## Proteins detected in 45-day human cerebral organoids from control pluripotent stem cell lines [1-304 of 2736]

Cerebral organoids were grown from pluripotent stem cell lines of healthy donors. The cells were aggregated in spinner flasks, neurally induced, embedded in Matrigel and matured for 45 days, when organoids contain radial glia and early neuronal networks. Several organoids were pooled per line, lysed whole and analysed by label-free shotgun proteomics. They served as controls for organoids grown from schizophrenia patient cells.

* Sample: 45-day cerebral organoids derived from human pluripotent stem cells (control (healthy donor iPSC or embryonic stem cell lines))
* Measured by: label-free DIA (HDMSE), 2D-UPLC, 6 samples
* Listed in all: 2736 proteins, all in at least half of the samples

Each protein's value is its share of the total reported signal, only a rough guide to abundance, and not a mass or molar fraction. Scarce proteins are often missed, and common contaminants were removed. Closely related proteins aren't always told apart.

| gene | protein | amount (%) | detected in |
| --- | --- | --- | --- |
| TUBB/TUBB8B | Tubulin beta chain | 4.5 | 6/6 |
| VIM/POLR2B | Vimentin | 2.1 | 6/6 |
| H4C1 | Histone H4 | 1.9 | 6/6 |
| TUBB2B | Tubulin beta-2B chain | 1.9 | 6/6 |
| ENO1/ZNF319 | Alpha-enolase | 1 | 6/6 |
| GAPDH | Glyceraldehyde-3-phosphate dehydrogenase | 0.84 | 6/6 |
| HNRNPA2B1 | Heterogeneous nuclear ribonucleoproteins A2/B1 | 0.81 | 6/6 |
| H2AZ2/H2AZ1 | Histone H2A.V | 0.8 | 6/6 |
| HSPA5/UTS2 | Endoplasmic reticulum chaperone BiP | 0.74 | 6/6 |
| HSPA8 | Heat shock cognate 71 kDa protein | 0.73 | 6/6 |
| HSP90AA1 | Heat shock protein HSP 90-alpha | 0.64 | 6/6 |
| SERPINH1 | Serpin H1 | 0.64 | 6/6 |
| HNRNPK | Heterogeneous nuclear ribonucleoprotein K | 0.62 | 6/6 |
| ACTB/ACTG1 | Actin, cytoplasmic 1 | 0.59 | 6/6 |
| PPIA | Peptidyl-prolyl cis-trans isomerase A | 0.56 | 6/6 |
| TUBA1B | Tubulin alpha-1B chain | 0.55 | 6/6 |
| DPYSL2 | Dihydropyrimidinase-related protein 2 | 0.54 | 6/6 |
| LDHB | L-lactate dehydrogenase B chain | 0.52 | 6/6 |
| HSP90B1/CTAGE1 | Endoplasmin | 0.49 | 6/6 |
| YWHAG | 14-3-3 protein gamma | 0.49 | 6/6 |
| DPYSL3 | Dihydropyrimidinase-related protein 3 | 0.46 | 6/6 |
| GSTP1 | Glutathione S-transferase P | 0.44 | 6/6 |
| CKB | Creatine kinase B-type | 0.44 | 6/6 |
| PGK1 | Phosphoglycerate kinase 1 | 0.43 | 6/6 |
| CFL1 | Cofilin-1 | 0.42 | 6/6 |
| HSP90AB1/HSP90AB2P/MTMR4 | Heat shock protein HSP 90-beta | 0.41 | 6/6 |
| CALR | Calreticulin | 0.38 | 6/6 |
| UBA1 | Ubiquitin-like modifier-activating enzyme 1 | 0.37 | 6/6 |
| LMNB1 | Lamin-B1 | 0.37 | 6/6 |
| MARCKS | Myristoylated alanine-rich C-kinase substrate | 0.37 | 6/6 |
| VDAC1 | Non-selective voltage-gated ion channel VDAC1 | 0.35 | 6/6 |
| RANGAP1 | Ran GTPase-activating protein 1 | 0.35 | 6/6 |
| HNRNPUL2 | Heterogeneous nuclear ribonucleoprotein U-like protein 2 | 0.35 | 6/6 |
| HNRNPA1L2 | Heterogeneous nuclear ribonucleoprotein A1-like 2 | 0.34 | 6/6 |
| MACROH2A1/UNC119 | Core histone macro-H2A.1 | 0.33 | 6/6 |
| HSPD1/ARHGAP39 | 60 kDa heat shock protein, mitochondrial | 0.33 | 6/6 |
| ANXA5 | Annexin A5 | 0.33 | 6/6 |
| IDH2 | Isocitrate dehydrogenase [NADP], mitochondrial | 0.32 | 6/6 |
| ATP2B3 | Plasma membrane calcium-transporting ATPase 3 | 0.32 | 6/6 |
| NFASC | Neurofascin | 0.31 | 6/6 |
| HSPA9 | Stress-70 protein, mitochondrial | 0.31 | 6/6 |
| TUBB2A | Tubulin beta-2A chain | 0.31 | 6/6 |
| EEF1A1/EEF1A1P5 | Elongation factor 1-alpha 1 | 0.3 | 6/6 |
| SARS1 | Serine--tRNA ligase, cytoplasmic | 0.3 | 6/6 |
| PRDX2 | Peroxiredoxin-2 | 0.3 | 6/6 |
| PDIA3 | Protein disulfide-isomerase A3 | 0.29 | 6/6 |
| HNRNPM | Heterogeneous nuclear ribonucleoprotein M | 0.29 | 6/6 |
| PDIA6 | Protein disulfide-isomerase A6 | 0.29 | 6/6 |
| GOT2 | Aspartate aminotransferase, mitochondrial | 0.28 | 6/6 |
| H3C1 | Histone H3.1 | 0.28 | 6/6 |
| VCP | Transitional endoplasmic reticulum ATPase | 0.28 | 6/6 |
| H2AC6/H2AC4/H2AC25/… | Histone H2A type 1-C | 0.28 | 6/6 |
| HSPA2 | Heat shock-related 70 kDa protein 2 | 0.27 | 6/6 |
| MARCKSL1 | MARCKS-related protein | 0.27 | 6/6 |
| CCT7 | T-complex protein 1 subunit eta | 0.27 | 6/6 |
| YWHAE | 14-3-3 protein epsilon | 0.27 | 6/6 |
| MDH2 | Malate dehydrogenase, mitochondrial | 0.27 | 6/6 |
| ENO2 | Gamma-enolase | 0.26 | 6/6 |
| ILF3 | Interleukin enhancer-binding factor 3 | 0.26 | 6/6 |
| MYH10 | Myosin-10 | 0.25 | 6/6 |
| GAP43 | Neuromodulin | 0.25 | 6/6 |
| NCL | Nucleolin | 0.25 | 6/6 |
| BASP1 | Brain acid soluble protein 1 | 0.25 | 6/6 |
| LDHC | L-lactate dehydrogenase C chain | 0.25 | 6/6 |
| HSPA1A/HSPA1B | Heat shock 70 kDa protein 1A | 0.25 | 6/6 |
| ATP5F1A/ASAP2 | ATP synthase F(1) complex subunit alpha, mitochondrial | 0.24 | 6/6 |
| IDH1 | Isocitrate dehydrogenase [NADP] cytoplasmic | 0.24 | 6/6 |
| SUPV3L1 | ATP-dependent RNA helicase SUPV3L1, mitochondrial | 0.24 | 6/6 |
| ANXA6 | Annexin A6 | 0.24 | 6/6 |
| CALM1/CALM2/CALM3 | Calmodulin-1 | 0.24 | 6/6 |
| RECQL5 | ATP-dependent DNA helicase Q5 | 0.23 | 6/6 |
| PFN1 | Profilin-1 | 0.23 | 6/6 |
| HNRNPR | Heterogeneous nuclear ribonucleoprotein R | 0.23 | 6/6 |
| PDIA4 | Protein disulfide-isomerase A4 | 0.23 | 6/6 |
| RPSA | Small ribosomal subunit protein uS2 | 0.23 | 6/6 |
| PEBP1 | Phosphatidylethanolamine-binding protein 1 | 0.22 | 6/6 |
| SRSF11 | Serine/arginine-rich splicing factor 11 | 0.22 | 6/6 |
| CSNK2A1/CSNK2A3 | Casein kinase II subunit alpha | 0.22 | 6/6 |
| CRABP1 | Cellular retinoic acid-binding protein 1 | 0.22 | 6/6 |
| PHB1 | Prohibitin 1 | 0.21 | 6/6 |
| TUFM | Elongation factor Tu, mitochondrial | 0.21 | 6/6 |
| SRSF1 | Serine/arginine-rich splicing factor 1 | 0.21 | 6/6 |
| SRSF3 | Serine/arginine-rich splicing factor 3 | 0.21 | 6/6 |
| NEFM | Neurofilament medium polypeptide | 0.21 | 6/6 |
| CANX | Calnexin | 0.2 | 6/6 |
| HNRNPA3 | Heterogeneous nuclear ribonucleoprotein A3 | 0.2 | 6/6 |
| RBMX/RBMXL2/RBMXL3 | RNA-binding motif protein, X chromosome | 0.2 | 6/6 |
| MIF | Macrophage migration inhibitory factor | 0.2 | 6/6 |
| P4HB | Protein disulfide-isomerase | 0.2 | 6/6 |
| CRMP1 | Dihydropyrimidinase-related protein 1 | 0.19 | 6/6 |
| ANXA2 | Annexin A2 | 0.19 | 6/6 |
| MATR3 | Matrin-3 | 0.19 | 6/6 |
| MAP1B | Microtubule-associated protein 1B | 0.19 | 6/6 |
| MDH1 | Malate dehydrogenase, cytoplasmic | 0.19 | 6/6 |
| YBX1/YBX2 | Y-box-binding protein 1 | 0.19 | 6/6 |
| DYNC2H1 | Cytoplasmic dynein 2 heavy chain 1 | 0.18 | 6/6 |
| INA | Alpha-internexin | 0.18 | 6/6 |
| VDAC2 | Non-selective voltage-gated ion channel VDAC2 | 0.18 | 6/6 |
| YWHAQ | 14-3-3 protein theta | 0.18 | 6/6 |
| PKM | Pyruvate kinase PKM | 0.18 | 6/6 |
| CCT3 | T-complex protein 1 subunit gamma | 0.18 | 6/6 |
| H1-2 | Histone H1.2 | 0.18 | 6/6 |
| NIPSNAP1 | Protein NipSnap homolog 1 | 0.18 | 6/6 |
| GCC2 | GRIP and coiled-coil domain-containing protein 2 | 0.18 | 6/6 |
| HNRNPAB | Heterogeneous nuclear ribonucleoprotein A/B | 0.18 | 6/6 |
| PARK7 | Parkinson disease protein 7 | 0.18 | 6/6 |
| RCN1 | Reticulocalbin-1 | 0.18 | 6/6 |
| LDHA | L-lactate dehydrogenase A chain | 0.17 | 6/6 |
| KRT8 | Keratin, type II cytoskeletal 8 | 0.17 | 6/6 |
| PSAT1 | Phosphoserine aminotransferase | 0.17 | 6/6 |
| HNRNPL | Heterogeneous nuclear ribonucleoprotein L | 0.17 | 6/6 |
| YWHAB/SPACA9 | 14-3-3 protein beta/alpha | 0.17 | 6/6 |
| H2AC21 | Histone H2A type 2-B | 0.17 | 6/6 |
| CS | Citrate synthase, mitochondrial | 0.17 | 6/6 |
| PRDX1 | Peroxiredoxin-1 | 0.17 | 6/6 |
| H1-5 | Histone H1.5 | 0.17 | 6/6 |
| MAP3K19 | Mitogen-activated protein kinase kinase kinase 19 | 0.17 | 6/6 |
| HP1BP3 | Heterochromatin protein 1-binding protein 3 | 0.17 | 6/6 |
| EZR | Ezrin | 0.16 | 6/6 |
| U2AF2 | Splicing factor U2AF 65 kDa subunit | 0.16 | 6/6 |
| RPL12 | Large ribosomal subunit protein uL11 | 0.16 | 6/6 |
| FUBP1 | Far upstream element-binding protein 1 | 0.16 | 6/6 |
| RPS3A | Small ribosomal subunit protein eS1 | 0.16 | 6/6 |
| CCT6A | T-complex protein 1 subunit zeta | 0.16 | 6/6 |
| GANAB | Neutral alpha-glucosidase AB | 0.16 | 6/6 |
| ATP5F1B | ATP synthase F(1) complex subunit beta, mitochondrial | 0.16 | 6/6 |
| TPI1 | Triosephosphate isomerase | 0.16 | 6/6 |
| PRDX6 | Peroxiredoxin-6 | 0.16 | 6/6 |
| LMNB2 | Lamin-B2 | 0.16 | 6/6 |
| PSMB3 | Proteasome subunit beta type-3 | 0.16 | 6/6 |
| RAB11B | Ras-related protein Rab-11B | 0.16 | 6/6 |
| PPP2R1A/PPP2R1B | Serine/threonine-protein phosphatase 2A 65 kDa regulatory subunit A alpha isoform | 0.16 | 6/6 |
| HYOU1 | Hypoxia up-regulated protein 1 | 0.16 | 6/6 |
| ISYNA1 | Inositol-3-phosphate synthase 1 | 0.15 | 6/6 |
| PPIB | Peptidyl-prolyl cis-trans isomerase B | 0.15 | 6/6 |
| ALDOA | Fructose-bisphosphate aldolase A | 0.15 | 6/6 |
| KHSRP | Far upstream element-binding protein 2 | 0.15 | 6/6 |
| SDCBP | Syntenin-1 | 0.15 | 6/6 |
| SAMD9L | Sterile alpha motif domain-containing protein 9-like | 0.15 | 6/6 |
| PHB2 | Prohibitin-2 | 0.15 | 6/6 |
| CCT8 | T-complex protein 1 subunit theta | 0.15 | 6/6 |
| RBBP4 | Histone-binding protein RBBP4 | 0.15 | 6/6 |
| NONO | Non-POU domain-containing octamer-binding protein | 0.14 | 6/6 |
| HSPB1 | Heat shock protein beta-1 | 0.14 | 6/6 |
| C1QBP | Complement component 1 Q subcomponent-binding protein, mitochondrial | 0.14 | 6/6 |
| FSCN1 | Fascin | 0.14 | 6/6 |
| HNRNPD | Heterogeneous nuclear ribonucleoprotein D0 | 0.14 | 6/6 |
| LAMP2 | Lysosome-associated membrane glycoprotein 2 | 0.14 | 6/6 |
| H2BC13 | Histone H2B type 1-L | 0.14 | 6/6 |
| GPI | Glucose-6-phosphate isomerase | 0.14 | 6/6 |
| UCHL1 | Ubiquitin carboxyl-terminal hydrolase isozyme L1 | 0.14 | 6/6 |
| RUVBL1 | RuvB-like 1 | 0.14 | 6/6 |
| RPS5 | Small ribosomal subunit protein uS7 | 0.14 | 6/6 |
| SRP14 | Signal recognition particle 14 kDa protein | 0.14 | 6/6 |
| FUS | RNA-binding protein FUS | 0.14 | 6/6 |
| SEPTIN2 | Septin-2 | 0.13 | 6/6 |
| TUBB3 | Tubulin beta-3 chain | 0.13 | 6/6 |
| BUB1 | Mitotic checkpoint serine/threonine-protein kinase BUB1 | 0.13 | 6/6 |
| PSPC1 | Paraspeckle component 1 | 0.13 | 6/6 |
| ELAVL1 | ELAV-like protein 1 | 0.13 | 6/6 |
| CLIC1 | Chloride intracellular channel protein 1 | 0.13 | 6/6 |
| SHMT2 | Serine hydroxymethyltransferase, mitochondrial | 0.13 | 6/6 |
| HNRNPH1 | Heterogeneous nuclear ribonucleoprotein H | 0.13 | 6/6 |
| IGF2BP1 | Insulin-like growth factor 2 mRNA-binding protein 1 | 0.13 | 6/6 |
| STIP1 | Stress-induced-phosphoprotein 1 | 0.12 | 6/6 |
| UQCRC2 | Cytochrome b-c1 complex subunit 2, mitochondrial | 0.12 | 6/6 |
| HNRNPC | Heterogeneous nuclear ribonucleoproteins C1/C2 | 0.12 | 6/6 |
| SERBP1 | SERPINE1 mRNA-binding protein 1 | 0.12 | 6/6 |
| H2BC3/H2BC17/H2BC21/… | Histone H2B type 1-B | 0.12 | 6/6 |
| CAPZA1 | F-actin-capping protein subunit alpha-1 | 0.12 | 6/6 |
| PGD | 6-phosphogluconate dehydrogenase, decarboxylating | 0.12 | 6/6 |
| RCN2 | Reticulocalbin-2 | 0.12 | 6/6 |
| GGH | Gamma-glutamyl hydrolase | 0.12 | 6/6 |
| NES | Nestin | 0.12 | 6/6 |
| PSMC4 | 26S proteasome regulatory subunit 6B | 0.12 | 6/6 |
| FURIN | Furin | 0.12 | 6/6 |
| ST13/ST13P5/ST13P4 | Hsc70-interacting protein | 0.12 | 6/6 |
| EEF2 | Elongation factor 2 | 0.12 | 6/6 |
| GLUD1 | Glutamate dehydrogenase 1, mitochondrial | 0.12 | 6/6 |
| PGRMC1 | Membrane-associated progesterone receptor component 1 | 0.11 | 6/6 |
| SYNCRIP | Heterogeneous nuclear ribonucleoprotein Q | 0.11 | 6/6 |
| DCTN1 | Dynactin subunit 1 | 0.11 | 6/6 |
| RPL27A | Large ribosomal subunit protein uL15 | 0.11 | 6/6 |
| STOML2 | Stomatin-like protein 2, mitochondrial | 0.11 | 6/6 |
| SPTAN1 | Spectrin alpha chain, non-erythrocytic 1 | 0.11 | 6/6 |
| ILF2/PHLPP2 | Interleukin enhancer-binding factor 2 | 0.11 | 6/6 |
| LSM14B | Protein LSM14 homolog B | 0.11 | 6/6 |
| ARCN1 | Coatomer subunit delta | 0.11 | 6/6 |
| OLA1 | Obg-like ATPase 1 | 0.11 | 6/6 |
| SRSF2 | Serine/arginine-rich splicing factor 2 | 0.11 | 6/6 |
| ATP1B1 | Sodium/potassium-transporting ATPase subunit beta-1 | 0.11 | 6/6 |
| KMT2C | Histone-lysine N-methyltransferase 2C | 0.11 | 6/6 |
| HCFC1 | Host cell factor 1 | 0.11 | 6/6 |
| EEF1G | Elongation factor 1-gamma | 0.1 | 6/6 |
| HNRNPA0 | Heterogeneous nuclear ribonucleoprotein A0 | 0.1 | 6/6 |
| NPHP3 | Nephrocystin-3 | 0.1 | 6/6 |
| CKAP4 | Cytoskeleton-associated protein 4 | 0.1 | 6/6 |
| RPS3 | Small ribosomal subunit protein uS3 | 0.1 | 6/6 |
| CCT4 | T-complex protein 1 subunit delta | 0.1 | 6/6 |
| NME2 | Nucleoside diphosphate kinase B | 0.1 | 6/6 |
| PSMD11 | 26S proteasome non-ATPase regulatory subunit 11 | 0.1 | 6/6 |
| HNRNPH3 | Heterogeneous nuclear ribonucleoprotein H3 | 0.1 | 6/6 |
| FMN2 | Formin-2 | 0.1 | 5/6 |
| SPTBN4 | Spectrin beta chain, non-erythrocytic 4 | 0.1 | 6/6 |
| TOMM70 | Mitochondrial import receptor subunit TOM70 | 0.099 | 6/6 |
| DDX17 | Probable ATP-dependent RNA helicase DDX17 | 0.099 | 6/6 |
| DHX15 | ATP-dependent RNA helicase DHX15 | 0.099 | 6/6 |
| AKR1A1 | Aldo-keto reductase family 1 member A1 | 0.099 | 6/6 |
| H1-4 | Histone H1.4 | 0.098 | 6/6 |
| ATP5PO | ATP synthase peripheral stalk subunit OSCP, mitochondrial | 0.098 | 6/6 |
| PSMA4 | Proteasome subunit alpha type-4 | 0.097 | 6/6 |
| RUFY3 | Protein RUFY3 | 0.096 | 6/6 |
| OTUB1 | Ubiquitin thioesterase OTUB1 | 0.096 | 6/6 |
| PSMA1 | Proteasome subunit alpha type-1 | 0.096 | 6/6 |
| XRCC5 | X-ray repair cross-complementing protein 5 | 0.095 | 6/6 |
| ACTN4 | Alpha-actinin-4 | 0.095 | 6/6 |
| ACO2 | Aconitate hydratase, mitochondrial | 0.094 | 6/6 |
| PUF60 | Poly(U)-binding-splicing factor PUF60 | 0.093 | 6/6 |
| ANP32B | Acidic leucine-rich nuclear phosphoprotein 32 family member B | 0.091 | 6/6 |
| PSMD13 | 26S proteasome non-ATPase regulatory subunit 13 | 0.091 | 6/6 |
| CCT2 | T-complex protein 1 subunit beta | 0.091 | 6/6 |
| PCBP1 | Poly(rC)-binding protein 1 | 0.091 | 6/6 |
| LIN28B | Protein lin-28 homolog B | 0.091 | 6/6 |
| LMNA | Prelamin-A/C | 0.09 | 6/6 |
| IGF2BP2 | Insulin-like growth factor 2 mRNA-binding protein 2 | 0.09 | 6/6 |
| XRCC6 | X-ray repair cross-complementing protein 6 | 0.089 | 6/6 |
| MACROH2A2 | Core histone macro-H2A.2 | 0.089 | 6/6 |
| GLO1 | Lactoylglutathione lyase | 0.089 | 6/6 |
| ACTR1A | Alpha-centractin | 0.088 | 6/6 |
| HNRNPF | Heterogeneous nuclear ribonucleoprotein F | 0.088 | 6/6 |
| IMMT | MICOS complex subunit MIC60 | 0.088 | 6/6 |
| G3BP1 | Ras GTPase-activating protein-binding protein 1 | 0.087 | 6/6 |
| EIF4A2 | Eukaryotic initiation factor 4A-II | 0.087 | 6/6 |
| RPL13 | Large ribosomal subunit protein eL13 | 0.086 | 6/6 |
| SCCPDH | Saccharopine dehydrogenase-like oxidoreductase | 0.086 | 6/6 |
| CALU | Calumenin | 0.085 | 6/6 |
| TRIM28 | Transcription intermediary factor 1-beta | 0.085 | 6/6 |
| NEFL | Neurofilament light polypeptide | 0.084 | 6/6 |
| RPLP0 | Large ribosomal subunit protein uL10 | 0.084 | 6/6 |
| PRDX5 | Peroxiredoxin-5, mitochondrial | 0.084 | 6/6 |
| TRAP1 | Heat shock protein 75 kDa, mitochondrial | 0.084 | 6/6 |
| TKT | Transketolase | 0.083 | 6/6 |
| RPS7 | Small ribosomal subunit protein eS7 | 0.083 | 6/6 |
| CAP1 | Adenylyl cyclase-associated protein 1 | 0.083 | 6/6 |
| COL3A1 | Collagen alpha-1(III) chain | 0.083 | 6/6 |
| RTN4 | Reticulon-4 | 0.082 | 6/6 |
| PSMA5 | Proteasome subunit alpha type-5 | 0.082 | 6/6 |
| FLNC | Filamin-C | 0.082 | 6/6 |
| ACTR3/ACTR3C | Actin-related protein 3 | 0.081 | 6/6 |
| PLPPR4 | Phospholipid phosphatase-related protein type 4 | 0.081 | 6/6 |
| PTPRE | Receptor-type tyrosine-protein phosphatase epsilon | 0.081 | 6/6 |
| RAB10 | Ras-related protein Rab-10 | 0.081 | 6/6 |
| CCT5 | T-complex protein 1 subunit epsilon | 0.081 | 6/6 |
| RPS12 | Small ribosomal subunit protein eS12 | 0.081 | 6/6 |
| KPNB1 | Importin subunit beta-1 | 0.081 | 6/6 |
| KRT18 | Keratin, type I cytoskeletal 18 | 0.081 | 6/6 |
| ARF4 | ADP-ribosylation factor 4 | 0.08 | 6/6 |
| PRKCSH | Glucosidase 2 subunit beta | 0.08 | 6/6 |
| IMPDH2/IMPDH1 | Inosine-5'-monophosphate dehydrogenase 2 | 0.08 | 6/6 |
| EIF4A1 | Eukaryotic initiation factor 4A-I | 0.08 | 6/6 |
| PCNA | Proliferating cell nuclear antigen | 0.079 | 6/6 |
| NCBP1 | Nuclear cap-binding protein subunit 1 | 0.078 | 6/6 |
| GNAI2 | Guanine nucleotide-binding protein G(i) subunit alpha-2 | 0.078 | 6/6 |
| ARL3 | ADP-ribosylation factor-like protein 3 | 0.078 | 6/6 |
| ARF5/ARL4D | ADP-ribosylation factor 5 | 0.078 | 6/6 |
| ANKRD20A3P/ANKRD20A2P/ANKRD20A1/… | Putative ankyrin repeat domain-containing protein 20A3 | 0.078 | 6/6 |
| SEPTIN7 | Septin-7 | 0.077 | 6/6 |
| PSMA2 | Proteasome subunit alpha type-2 | 0.077 | 6/6 |
| CAPRIN1 | Caprin-1 | 0.077 | 6/6 |
| ETFA | Electron transfer flavoprotein subunit alpha, mitochondrial | 0.077 | 6/6 |
| PHGDH | D-3-phosphoglycerate dehydrogenase | 0.077 | 6/6 |
| DEK | Protein DEK | 0.077 | 6/6 |
| DBN1 | Drebrin | 0.076 | 6/6 |
| FH | Fumarate hydratase, mitochondrial | 0.076 | 6/6 |
| RPS4X | Small ribosomal subunit protein eS4, X isoform | 0.076 | 6/6 |
| ALDH6A1 | Methylmalonate-semialdehyde/malonate-semialdehyde dehydrogenase [acylating], mitochondrial | 0.076 | 6/6 |
| SFPQ | Splicing factor, proline- and glutamine-rich | 0.076 | 6/6 |
| CXADR | Coxsackievirus and adenovirus receptor | 0.076 | 6/6 |
| BEND3 | BEN domain-containing protein 3 | 0.076 | 6/6 |
| CLASP2 | CLIP-associating protein 2 | 0.075 | 6/6 |
| STMN1 | Stathmin | 0.075 | 6/6 |
| HMGCS1 | Hydroxymethylglutaryl-CoA synthase, cytoplasmic | 0.074 | 6/6 |
| RPS8 | Small ribosomal subunit protein eS8 | 0.074 | 6/6 |
| SEPTIN11 | Septin-11 | 0.073 | 6/6 |
| RTCB | RNA-splicing ligase RtcB homolog | 0.073 | 6/6 |
| DNAJA1 | DnaJ homolog subfamily A member 1 | 0.073 | 6/6 |
| H3-3A | Histone H3.3 | 0.071 | 6/6 |
| RAB7A | Ras-related protein Rab-7a | 0.071 | 6/6 |
| HNRNPDL | Heterogeneous nuclear ribonucleoprotein D-like | 0.071 | 6/6 |
| SRSF7 | Serine/arginine-rich splicing factor 7 | 0.071 | 6/6 |
| CELF1 | CUGBP Elav-like family member 1 | 0.071 | 6/6 |
| OGDH | 2-oxoglutarate dehydrogenase complex component E1 | 0.071 | 6/6 |
| DDX5 | Probable ATP-dependent RNA helicase DDX5 | 0.07 | 6/6 |
| NUMA1 | Nuclear mitotic apparatus protein 1 | 0.07 | 6/6 |
| IGF2BP3 | Insulin-like growth factor 2 mRNA-binding protein 3 | 0.07 | 6/6 |
| RPL9 | Large ribosomal subunit protein uL6 | 0.069 | 6/6 |
| VIRMA | Protein virilizer homolog | 0.069 | 6/6 |
| VPS41 | Vacuolar protein sorting-associated protein 41 homolog | 0.068 | 6/6 |
| HSPE1 | 10 kDa heat shock protein, mitochondrial | 0.068 | 6/6 |
| GTF2I | General transcription factor II-I | 0.068 | 6/6 |
| KLC1 | Kinesin light chain 1 | 0.068 | 6/6 |
| TALDO1 | Transaldolase | 0.068 | 6/6 |
| DLST | Dihydrolipoyllysine-residue succinyltransferase component of 2-oxoglutarate dehydrogenase complex, mitochondrial | 0.068 | 6/6 |
| PDHA1 | Pyruvate dehydrogenase E1 component subunit alpha, somatic form, mitochondrial | 0.068 | 6/6 |

Tubulins dominate the top of the list, including the neuron-enriched beta-2B chain, alongside vimentin, a marker of radial glia and progenitors. The collapsin response mediator proteins DPYSL2 and DPYSL3, brain creatine kinase (CKB) and MARCKS, all typical of developing neural tissue, are also prominent. Serpin H1, a collagen chaperone, ranks unusually high for a neural sample. Values are each protein's share of total measured intensity, not absolute amounts. The six replicates include repeat organoid batches from the same cell lines, so they represent fewer independent donors.